Tb927.11.4420 – hypothetical protein, conserved, Trypanosoma brucei

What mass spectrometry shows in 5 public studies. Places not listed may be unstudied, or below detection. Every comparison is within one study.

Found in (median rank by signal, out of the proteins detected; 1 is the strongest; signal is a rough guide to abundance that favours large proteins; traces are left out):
bloodstream form | #1400 of 3900 (1 study)
cultured cells | #1500 of 3700 (4 studies, 1400 to 1600)

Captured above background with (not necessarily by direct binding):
streptavidin pull-downs from Trypanosoma brucei bloodstream forms | CARP3-BirA* proximity labelling vs control | 60-fold (n=3)